## Protein content of VLDL from wild-type mouse plasma (Q Exactive analysis)

VLDL particles were purified by ultracentrifugation from pooled plasma of fasted wild-type C57BL/6 mice on chow and analysed by label-free mass spectrometry. Each VLDL particle carries one apolipoprotein B (B-100 or, in mice, also B-48) and a variable set of exchangeable apolipoproteins that control lipolysis by lipoprotein lipase and uptake of remnants by the liver.

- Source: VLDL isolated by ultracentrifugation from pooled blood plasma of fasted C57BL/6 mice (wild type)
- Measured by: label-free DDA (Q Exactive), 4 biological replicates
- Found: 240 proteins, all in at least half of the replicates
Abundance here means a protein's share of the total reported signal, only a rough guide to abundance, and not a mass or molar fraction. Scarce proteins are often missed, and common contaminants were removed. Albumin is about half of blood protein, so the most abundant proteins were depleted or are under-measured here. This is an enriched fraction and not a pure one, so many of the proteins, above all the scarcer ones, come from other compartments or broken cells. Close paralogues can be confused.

1. Apoe Apolipoprotein E; 490000 ppm, annotated in: secreted and extracellular space
2. Apob Apolipoprotein B-100; 120000 ppm, annotated in: cytoplasm and secreted
3. Apoc3 Apolipoprotein C-III; 95000 ppm, annotated in: secreted
4. Apoa2 Apolipoprotein A-II; 61000 ppm, annotated in: secreted
5. Apoc2 Apolipoprotein C-II; 48000 ppm, annotated in: secreted
6. Apoc4 Apolipoprotein C-IV; 46000 ppm, annotated in: secreted
7. Alb Albumin; 16000 ppm, annotated in: secreted
8. Fga Fibrinogen alpha chain; 13000 ppm, annotated in: secreted
9. Apoa1 Apolipoprotein A-I; 12000 ppm, annotated in: secreted
10. Apoc1 Apolipoprotein C-I; 12000 ppm, annotated in: secreted
11. C3 Complement C3; 10000 ppm, annotated in: secreted and cell surface
12. Apom Apolipoprotein M; 10000 ppm, annotated in: secreted
13. Saa1 Serum amyloid A-1 protein; 6800 ppm, annotated in: secreted
14. F13a1 Coagulation factor XIII A chain; 4200 ppm, annotated in: cytoplasm and secreted
15. Ighm Immunoglobulin heavy constant mu; 3600 ppm, annotated in: secreted and cell membrane
16. C4b Complement C4-B; 3100 ppm, annotated in: secreted and cell surface
17. Fgg Fibrinogen gamma chain; 2200 ppm, annotated in: secreted
18. Saa2 Serum amyloid A-2 protein; 2200 ppm, annotated in: secreted
19. Fgb Fibrinogen beta chain; 2000 ppm, annotated in: secreted
20. F2 Prothrombin; 1700 ppm
21. H2-Q10 H-2 class I histocompatibility antigen, Q10 alpha chain; 1600 ppm, annotated in: membrane
22. Mup18/Mup6/Mup11 Major urinary protein 18; 1500 ppm, annotated in: secreted
23. Igkc Immunoglobulin kappa constant; 1400 ppm
24. Ahsg Alpha-2-HS-glycoprotein; 1400 ppm, annotated in: secreted
25. Clu Clusterin; 1300 ppm, annotated in: secreted and nucleus
26. B2m Beta-2-microglobulin; 1200 ppm, annotated in: secreted
27. Itih4 Inter alpha-trypsin inhibitor, heavy chain 4; 1200 ppm, annotated in: secreted
28. Pf4 Platelet factor 4; 1100 ppm, annotated in: secreted
29. Tmsb4x Thymosin beta-4; 980 ppm, annotated in: cytoplasm and cytoskeleton
30. Saa4 Serum amyloid A-4 protein; 840 ppm, annotated in: secreted
31. Kng1 Kininogen-1; 800 ppm, annotated in: secreted and extracellular space
32. Hamp Hepcidin; 760 ppm, annotated in: secreted
33. Apoa4 Apolipoprotein A-IV; 730 ppm, annotated in: secreted
34. Snca Alpha-synuclein; 630 ppm, annotated in: cytoplasm and membrane
35. Actg1 Actin, cytoplasmic 2; 580 ppm, annotated in: cytoplasm and cytoskeleton
36. Dbi Acyl-CoA-binding protein; 570 ppm, annotated in: endoplasmic reticulum and Golgi
37. Camp Cathelicidin antimicrobial peptide; 550 ppm, annotated in: secreted and vesicle
38. Pltp Phospholipid transfer protein; 500 ppm, annotated in: secreted and nucleus
39. Tf Serotransferrin; 500 ppm, annotated in: secreted
40. Cfh Complement factor H; 490 ppm, annotated in: secreted
41. Spink1 Serine protease inhibitor Kazal-type 1; 430 ppm, annotated in: secreted
42. Pm20d1 N-fatty-acyl-amino acid synthase/hydrolase PM20D1; 410 ppm, annotated in: secreted
43. Serpina3k Serine protease inhibitor A3K; 390 ppm, annotated in: secreted
44. Apoh Beta-2-glycoprotein 1; 360 ppm, annotated in: secreted
45. Plin3 Perilipin-3; 360 ppm, annotated in: lipid droplet and endosome membrane
46. Tmsb10 Thymosin beta-10; 350 ppm, annotated in: cytoplasm and cytoskeleton
47. Scgb1a1 Uteroglobin; 330 ppm, annotated in: secreted
48. Cst3 Cystatin-C; 280 ppm, annotated in: secreted
49. Serpina1c/Serpina1a Alpha-1-antitrypsin 1-3; 270 ppm, annotated in: secreted
50. Cd5l CD5 antigen-like; 260 ppm, annotated in: secreted and cytoplasm
51. Plin4 Perilipin-4; 250 ppm, annotated in: cell membrane and cytoplasm
52. Mup1 Major urinary protein 1; 250 ppm, annotated in: secreted
53. Lyz2 Lysozyme C-2; 250 ppm, annotated in: secreted
54. Apoa5 Apolipoprotein A-V; 250 ppm, annotated in: secreted and early endosome
55. Gsn Gelsolin; 240 ppm, annotated in: cytoplasm and cytoskeleton
56. Mup17 Major urinary protein 17; 220 ppm, annotated in: secreted
57. Jchain Immunoglobulin J chain; 220 ppm, annotated in: secreted
58. Col1a2 Collagen alpha-2(I) chain; 210 ppm, annotated in: secreted and extracellular space
59. Vtn Vitronectin; 190 ppm, annotated in: secreted and extracellular space
60. Avp Vasopressin-neurophysin 2-copeptin; 180 ppm, annotated in: secreted
61. Ccl8 C-C motif chemokine 8; 170 ppm, annotated in: secreted
62. Pigr Polymeric immunoglobulin receptor; 170 ppm, annotated in: cell membrane and secreted
63. Serpinf2 Alpha-2-antiplasmin; 160 ppm, annotated in: secreted
64. Gapdh Glyceraldehyde-3-phosphate dehydrogenase; 150 ppm, annotated in: cytoplasm and cytosol
65. Cfp Properdin; 150 ppm, annotated in: secreted
66. Mug1 Murinoglobulin-1; 150 ppm, annotated in: secreted
67. Pzp Pregnancy zone protein; 140 ppm, annotated in: secreted
68. Igfbp4 Insulin-like growth factor-binding protein 4; 130 ppm, annotated in: secreted
69. Ppic Peptidyl-prolyl cis-trans isomerase C; 120 ppm, annotated in: cytoplasm
70. Crip1 Cysteine-rich protein 1; 120 ppm
71. Fxyd2 Sodium/potassium-transporting ATPase subunit gamma; 110 ppm, annotated in: membrane
72. Ttr Transthyretin; 110 ppm, annotated in: secreted
73. Fabp3 Fatty acid-binding protein, heart; 100 ppm, annotated in: cytoplasm
74. Gc Vitamin D-binding protein; 97 ppm, annotated in: secreted
75. Retnla Resistin-like alpha; 96 ppm, annotated in: secreted
76. P01878 Ig alpha chain C region; 91 ppm
77. Serpina1e Alpha-1-antitrypsin 1-5; 90 ppm, annotated in: secreted
78. Mup20 Major urinary protein 20; 89 ppm, annotated in: secreted
79. Insl3 Insulin-like 3; 89 ppm, annotated in: secreted
80. Slpi Antileukoproteinase; 89 ppm, annotated in: secreted
81. Atox1 Copper transport protein ATOX1; 85 ppm
82. Apod Apolipoprotein D; 80 ppm, found in 3 of 4, annotated in: secreted
83. Rap1b/Rap1a Ras-related protein Rap-1b; 73 ppm, annotated in: cell membrane and cytoplasm
84. Myh4/Myh1/Myh8 Myosin-4; 73 ppm, annotated in: cytoplasm and myofibril
85. F5 Coagulation factor V; 73 ppm, annotated in: secreted
86. Pcyox1 Prenylcysteine oxidase 1; 68 ppm, annotated in: lysosome
87. Ctla2a Protein CTLA-2-alpha; 68 ppm, annotated in: secreted
88. Slc4a1 Band 3 anion transport protein; 68 ppm, found in 3 of 4, annotated in: cell membrane and basolateral cell membrane
89. Vim Vimentin; 63 ppm, annotated in: cytoplasm and cytoskeleton
90. Postn Periostin; 63 ppm, annotated in: Golgi and secreted
91. Pon1 Serum paraoxonase/arylesterase 1; 62 ppm, annotated in: secreted and extracellular space
92. Fabp4 Fatty acid-binding protein, adipocyte; 61 ppm, annotated in: cytoplasm and nucleus
93. Ambp Protein AMBP; 58 ppm, annotated in: secreted and endoplasmic reticulum
94. Cfl1 Cofilin-1; 56 ppm, annotated in: nucleus and cytoplasm
95. Thbs1 Thrombospondin-1; 54 ppm, annotated in: secreted and cell surface
96. Spp1 Osteopontin; 53 ppm, annotated in: secreted
97. Mup2 Major urinary protein 2; 52 ppm, annotated in: secreted
98. H1-2 Histone H1.2; 50 ppm, annotated in: nucleus and chromosome
99. Ces1c Carboxylesterase 1C; 49 ppm, annotated in: endoplasmic reticulum
100. Epb41 Protein 4.1; 49 ppm, annotated in: nucleus and cytoplasm
101. Guca2b Guanylate cyclase activator 2B; 49 ppm, annotated in: secreted
102. Fn1 Fibronectin; 47 ppm, annotated in: secreted and extracellular space
103. Col1a1 Collagen alpha-1(I) chain; 47 ppm, found in 3 of 4, annotated in: secreted and extracellular space
104. Ptma Prothymosin alpha; 45 ppm, annotated in: nucleus
105. Cxcl5 C-X-C motif chemokine 5; 44 ppm, annotated in: secreted
106. Sh3bgrl3 SH3 domain-binding glutamic acid-rich-like protein 3; 43 ppm, annotated in: cytoplasm and cytosol
107. Itgb3 Integrin beta-3; 42 ppm, annotated in: cell membrane and cell projection
108. Bin2 Bridging integrator 2; 41 ppm, annotated in: cytoplasm and cell projection
109. Hspa12a Heat shock 70 kDa protein 12A; 41 ppm, found in 3 of 4, annotated in: cytoplasm and nucleus
110. P01631 Ig kappa chain V-II region 26-10; 41 ppm
111. Hrg Histidine-rich glycoprotein; 40 ppm, annotated in: secreted
112. Plg Plasminogen; 38 ppm, annotated in: secreted
113. Hspa8/Hspa2 Heat shock cognate 71 kDa protein; 38 ppm, annotated in: cytoplasm and melanosome
114. Treml1 Trem-like transcript 1 protein; 38 ppm, annotated in: cell membrane and cytoplasm
115. Rab10 Ras-related protein Rab-10; 37 ppm, annotated in: cytoplasmic vesicle membrane and Golgi
116. Hpx Hemopexin; 37 ppm, annotated in: secreted
117. Tff1 Trefoil factor 1; 37 ppm, annotated in: secreted
118. Dmkn Dermokine; 36 ppm, annotated in: secreted
119. Aqp1 Aquaporin-1; 36 ppm, found in 3 of 4, annotated in: cell membrane
120. Pfn1 Profilin-1; 36 ppm, annotated in: cytoplasm and cytoskeleton
121. Fetub Fetuin-B; 36 ppm, annotated in: secreted
122. Rnase4 Ribonuclease 4; 35 ppm, annotated in: secreted
123. Eif4h Eukaryotic translation initiation factor 4H; 33 ppm, annotated in: cytoplasm and perinuclear region
124. Serpina1b Alpha-1-antitrypsin 1-2; 33 ppm, annotated in: secreted
125. Itih2 Inter-alpha-trypsin inhibitor heavy chain H2; 31 ppm, annotated in: secreted
126. Mgp Matrix Gla protein; 31 ppm, annotated in: secreted
127. Txn Thioredoxin; 29 ppm, annotated in: nucleus and cytoplasm
128. Man1a1 Mannosyl-oligosaccharide 1,2-alpha-mannosidase IA; 28 ppm, annotated in: Golgi
129. Ecm1 Extracellular matrix protein 1; 27 ppm, annotated in: secreted and extracellular space
130. Rbp4 Retinol-binding protein 4; 27 ppm, annotated in: secreted
131. Hamp2 Hepcidin-2; 26 ppm, found in 3 of 4, annotated in: secreted
132. Cstb Cystatin-B; 26 ppm, found in 3 of 4, annotated in: cytoplasm
133. Npy Pro-neuropeptide Y; 25 ppm, annotated in: secreted and cytoplasmic vesicle
134. Serpinc1 Antithrombin-III; 25 ppm, annotated in: secreted and extracellular space
135. Flna Filamin-A; 24 ppm, annotated in: cytoplasm and cell cortex
136. Stmn1 Stathmin; 24 ppm, annotated in: cytoplasm and cytoskeleton
137. Itga2b Integrin alpha-IIb; 24 ppm, annotated in: membrane
138. Loxl1 Lysyl oxidase homolog 1; 23 ppm, found in 2 of 4, annotated in: secreted and extracellular space
139. Tln1 Talin-1; 23 ppm, annotated in: cell projection and ruffle membrane
140. Plin1 Perilipin-1; 23 ppm, annotated in: endoplasmic reticulum and lipid droplet
141. H1-4 Histone H1.4; 22 ppm, found in 3 of 4, annotated in: nucleus and chromosome
142. Abracl Costars family protein ABRACL; 21 ppm
143. Actg2/Acta1/Actc1/… Actin, gamma-enteric smooth muscle; 21 ppm, found in 3 of 4, annotated in: cytoplasm and cytoskeleton
144. P04944 Ig kappa chain V-VI region NQ5-78.2.6; 20 ppm
145. Ltbp1 Latent-transforming growth factor beta-binding protein 1; 20 ppm, annotated in: secreted and extracellular space
146. Ppia Peptidyl-prolyl cis-trans isomerase A; 19 ppm, annotated in: cytoplasm and secreted
147. Anxa2 Annexin A2; 19 ppm, annotated in: secreted and extracellular space
148. Ywhaz 14-3-3 protein zeta/delta; 16 ppm, annotated in: cytoplasm and melanosome
149. Myh9 Myosin-9; 16 ppm, found in 2 of 4, annotated in: cytoplasm and cytoskeleton
150. Fkbp1a Peptidyl-prolyl cis-trans isomerase FKBP1A; 15 ppm, annotated in: cytoplasm and cytosol
151. Cavin2 Caveolae-associated protein 2; 15 ppm, annotated in: cytoplasm and cytosol
152. Dstn Destrin; 15 ppm
153. Chga Chromogranin-A; 14 ppm, annotated in: cytoplasmic vesicle and secretory vesicle
154. Lrp1 Prolow-density lipoprotein receptor-related protein 1; 13 ppm, found in 3 of 4, annotated in: cell membrane and membrane
155. Sumo2/Sumo3 Small ubiquitin-related modifier 2; 13 ppm, found in 3 of 4, annotated in: nucleus and pml body
156. Zyx Zyxin; 13 ppm, annotated in: cytoplasm and cytoskeleton
157. P01800 Ig heavy chain V-III region T957; 13 ppm, found in 2 of 4
158. Ighg2b Immunoglobulin heavy constant gamma 2B; 12 ppm, found in 3 of 4, annotated in: cell membrane and secreted
159. Tfpi Tissue factor pathway inhibitor; 12 ppm, found in 3 of 4, annotated in: secreted
160. Vwf von Willebrand factor; 12 ppm, found in 2 of 4, annotated in: secreted and extracellular space
161. Aspn Asporin; 12 ppm, annotated in: secreted and extracellular space
162. Smpx Small muscular protein; 12 ppm
163. Ldlr Low-density lipoprotein receptor; 12 ppm, annotated in: cell membrane and membrane
164. Rps28 Small ribosomal subunit protein eS28; 12 ppm, annotated in: cytoplasm and cytosol
165. Mustn1 Musculoskeletal embryonic nuclear protein 1; 12 ppm, found in 3 of 4, annotated in: nucleus and cytoplasm
166. Prdx2 Peroxiredoxin-2; 11 ppm, annotated in: cytoplasm
167. Rab11a/Rab11b Ras-related protein Rab-11A; 11 ppm, annotated in: cell membrane and endosome membrane
168. Ccl6 C-C motif chemokine 6; 9.9 ppm, annotated in: secreted
169. Tfrc Transferrin receptor protein 1; 9.7 ppm, found in 3 of 4, annotated in: cell membrane and melanosome
170. Cfi Complement factor I; 9.6 ppm, annotated in: secreted and extracellular space
171. Grn Progranulin; 9.5 ppm, annotated in: secreted and lysosome
172. Qsox1 Sulfhydryl oxidase 1; 9 ppm, annotated in: Golgi and secreted
173. Rab6a/Rab6b Ras-related protein Rab-6A; 8.7 ppm, annotated in: Golgi and cytoplasmic vesicle
174. Fermt3 Fermitin family homolog 3; 8.5 ppm, found in 3 of 4, annotated in: cell projection and podosome
175. Tagln2 Transgelin-2; 8.4 ppm, found in 3 of 4
176. C9 Complement component C9; 8.4 ppm, annotated in: secreted and target cell membrane
177. Dynlrb1 Dynein light chain roadblock-type 1; 8.1 ppm, annotated in: cytoplasm and cytoskeleton
178. Nedd8 Ubiquitin-like protein NEDD8; 7.9 ppm, annotated in: nucleus
179. Rac1/Rac2/Rac3 Ras-related C3 botulinum toxin substrate 1; 7.6 ppm, found in 3 of 4, annotated in: cell membrane and melanosome
180. F13b Coagulation factor XIII B chain; 7.5 ppm, annotated in: secreted
181. Klkb1 Plasma kallikrein; 7.1 ppm, annotated in: secreted
182. Atp2a1 Sarcoplasmic/endoplasmic reticulum calcium ATPase 1; 7 ppm, found in 2 of 4, annotated in: endoplasmic reticulum and sarcoplasmic reticulum membrane
183. P01668 Ig kappa chain V-III region PC 7210; 6.6 ppm
184. Blvrb Flavin reductase (NADPH); 6.6 ppm, found in 3 of 4, annotated in: cytoplasm
185. Igfbp5 Insulin-like growth factor-binding protein 5; 6.6 ppm, found in 2 of 4, annotated in: secreted and cytoplasm
186. P01645 Ig kappa chain V-V region HP 93G7; 6.5 ppm
187. Gpx3/Gpx5 Glutathione peroxidase 3; 6.3 ppm, found in 3 of 4, annotated in: secreted
188. Ighg1 Ig gamma-1 chain C region secreted form; 6.2 ppm, found in 2 of 4, annotated in: secreted
189. Ak1 Adenylate kinase isoenzyme 1; 6.1 ppm, found in 3 of 4, annotated in: cytoplasm
190. Pdcd5 Programmed cell death protein 5; 5.2 ppm, found in 3 of 4
191. Coro1a Coronin-1A; 5 ppm, annotated in: cytoplasm and cytoskeleton
192. H2ac13/Hist1h2ap/H2ac4/… Histone H2A type 1-I; 4.7 ppm, found in 3 of 4, annotated in: nucleus and chromosome
193. Ttn Titin; 4.7 ppm, found in 2 of 4, annotated in: cytoplasm and nucleus
194. Acyp1 Acylphosphatase-1; 4.7 ppm
195. Ube2n Ubiquitin-conjugating enzyme E2 N; 4.6 ppm, found in 3 of 4, annotated in: nucleus and cytoplasm
196. Mbl2 Mannose-binding protein C; 4.5 ppm, found in 3 of 4, annotated in: secreted
197. Fabp5 Fatty acid-binding protein 5; 4.4 ppm, annotated in: cytoplasm and nucleus
198. Igfbp2 Insulin-like growth factor-binding protein 2; 4.3 ppm, annotated in: secreted
199. Napsa Napsin-A; 4 ppm, found in 2 of 4, annotated in: secreted
200. Cfb Complement factor B; 4 ppm, found in 3 of 4, annotated in: secreted and cell surface
201. Tppp3 Tubulin polymerization-promoting protein family member 3; 3.9 ppm, annotated in: cytoplasm and cytoskeleton
202. Serpina1d Alpha-1-antitrypsin 1-4; 3.8 ppm, found in 2 of 4, annotated in: secreted
203. Atp2a3/Atp2a2 Sarcoplasmic/endoplasmic reticulum calcium ATPase 3; 3.6 ppm, found in 3 of 4, annotated in: endoplasmic reticulum and sarcoplasmic reticulum membrane
204. Rab5c Ras-related protein Rab-5C; 3.5 ppm, found in 3 of 4, annotated in: cell membrane and early endosome membrane
205. Igkv12-41 Immunoglobulin kappa chain variable 12-41; 3.5 ppm, found in 2 of 4
206. F10 Coagulation factor X; 3.5 ppm, found in 3 of 4, annotated in: secreted
207. Vps13a Intermembrane lipid transfer protein VPS13A; 3.5 ppm, found in 2 of 4, annotated in: mitochondrion and endoplasmic reticulum
208. Arhgdia Rho GDP-dissociation inhibitor 1; 3.4 ppm, found in 3 of 4, annotated in: cytoplasm
209. Rab14 Ras-related protein Rab-14; 3.4 ppm, found in 2 of 4, annotated in: recycling endosome and early endosome membrane
210. Svs6 Seminal vesicle secretory protein 6; 3.3 ppm, found in 3 of 4, annotated in: secreted and extracellular space
211. Rab27b Ras-related protein Rab-27B; 3.1 ppm, found in 3 of 4, annotated in: membrane and late endosome
212. Cyb5a Cytochrome b5; 2.5 ppm, found in 3 of 4, annotated in: endoplasmic reticulum and microsome membrane
213. Rab1a/Rab1b Ras-related protein Rab-1A; 2.5 ppm, found in 2 of 4, annotated in: Golgi and endoplasmic reticulum
214. C1qb Complement C1q subcomponent subunit B; 2.5 ppm, found in 2 of 4, annotated in: secreted and cell surface
215. Pkia cAMP-dependent protein kinase inhibitor alpha; 2.5 ppm, found in 3 of 4
216. Svs4 Seminal vesicle secretory protein 4; 2.4 ppm, found in 2 of 4, annotated in: secreted and extracellular space
217. Tuba4a Tubulin alpha-4A chain; 2.3 ppm, found in 3 of 4, annotated in: cytoplasm and cytoskeleton
218. Rhoa/Rhoc Transforming protein RhoA; 2.3 ppm, found in 2 of 4, annotated in: cell membrane and cytoplasm
219. Svs5 Seminal vesicle secretory protein 5; 2.2 ppm, found in 3 of 4, annotated in: secreted and extracellular space
220. Carhsp1 Calcium-regulated heat stable protein 1; 2 ppm, found in 2 of 4, annotated in: cytoplasm and p-body
221. Vamp8 Vesicle-associated membrane protein 8; 1.8 ppm, found in 2 of 4, annotated in: lysosome and late endosome membrane
222. Bsg Basigin; 1.7 ppm, found in 3 of 4, annotated in: cell membrane and photoreceptor inner segment
223. Anxa5 Annexin A5; 1.7 ppm, found in 2 of 4
224. Cavin1 Caveolae-associated protein 1; 1.7 ppm, found in 3 of 4, annotated in: membrane and caveola
225. Glrx Glutaredoxin-1; 1.7 ppm, found in 2 of 4, annotated in: cytoplasm
226. Rab8a Ras-related protein Rab-8A; 1.6 ppm, found in 2 of 4, annotated in: cell membrane and Golgi
227. C8g Complement component C8 gamma chain; 1.5 ppm, found in 2 of 4, annotated in: secreted and target cell membrane
228. Lpl Lipoprotein lipase; 1.5 ppm, found in 2 of 4, annotated in: cell membrane and secreted
229. Cp Ceruloplasmin; 1.5 ppm, found in 3 of 4, annotated in: secreted
230. Tuba1b/Tuba1c/Tuba1a Tubulin alpha-1B chain; 1.5 ppm, found in 2 of 4, annotated in: cytoplasm and cytoskeleton
231. Rpl23a Large ribosomal subunit protein uL23; 1.3 ppm, found in 3 of 4, annotated in: cytoplasm and nucleus
232. Csrp3 Cysteine and glycine-rich protein 3; 1.3 ppm, found in 2 of 4, annotated in: nucleus and cytoplasm
233. Igfbp3 Insulin-like growth factor-binding protein 3; 1.3 ppm, found in 3 of 4, annotated in: secreted
234. Itgb1 Integrin beta-1; 1.1 ppm, found in 2 of 4, annotated in: cell membrane and cell projection
235. Anxa6 Annexin A6; 1.1 ppm, found in 2 of 4, annotated in: cytoplasm and melanosome
236. Eif5a2/Eif5a Eukaryotic translation initiation factor 5A-2; 1.1 ppm, found in 2 of 4, annotated in: cytoplasm and nucleus
237. Lect2 Leukocyte cell-derived chemotaxin-2; 1 ppm, found in 2 of 4, annotated in: secreted
238. Cast Calpastatin; 0.71 ppm, found in 2 of 4
239. Clec3b Tetranectin; 0.52 ppm, found in 2 of 4, annotated in: secreted
240. Plin2 Perilipin-2; 0.46 ppm, found in 2 of 4, annotated in: membrane and lipid droplet

APOE is by far the most prominent protein, followed by APOB-100 and the APOC proteins, consistent with a triglyceride-rich lipoprotein fraction. Albumin, fibrinogen, complement C3 and platelet factor 4 indicate co-isolated plasma proteins and some platelet carry-over typical of ultracentrifugal preparations.